**Sus scrofa MRPL51 (Large ribosomal subunit protein mL51) [A0A8D1P1C8]**

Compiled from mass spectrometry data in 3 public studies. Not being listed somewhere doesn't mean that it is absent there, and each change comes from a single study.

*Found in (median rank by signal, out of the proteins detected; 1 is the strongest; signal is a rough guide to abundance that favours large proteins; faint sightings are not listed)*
anterior pituitary cells; rank 2100 of 6400 (1 study)
pancreatic ductal organoids; rank 5600 of 8300 (1 study)

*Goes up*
born to hyperglycemic mothers vs born to normoglycemic mothers — liver of 3-day-old wild-type piglets — 1.8x (n=9)